Protein YIF1 (YIF1B) in Sus scrofa [ENSSSCP00000003192]

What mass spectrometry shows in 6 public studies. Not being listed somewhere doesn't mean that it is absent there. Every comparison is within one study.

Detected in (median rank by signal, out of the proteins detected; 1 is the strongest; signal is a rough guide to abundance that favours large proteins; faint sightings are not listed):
- right ventricle | #2200 of 5000 (1 study)
- left ventricle | #2500 of 5000 (1 study)
- left atrium | #2700 of 5200 (1 study)
- right atrium | #2700 of 5200 (1 study)
- pancreas | #3200 of 6500 (2 studies, 1900 to 4600)
- longissimus dorsi muscle | #2900 of 5100 (1 study)
- pituitary gland | #3300 of 6400 (1 study)
- pancreatic ductal organoids | #5600 of 8300 (1 study)